**APZ42_016439 (Pyruvate dehydrogenase E1 component subunit alpha) in Daphnia magna**

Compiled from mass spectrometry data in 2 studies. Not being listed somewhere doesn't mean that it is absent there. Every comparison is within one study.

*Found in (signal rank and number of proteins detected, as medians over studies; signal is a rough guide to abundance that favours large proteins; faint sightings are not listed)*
  whole organism	rank 440 of 2300 (1 study)
  whole body	rank 650 of 4400 (1 study)
  gut	rank 950 of 5000 (1 study)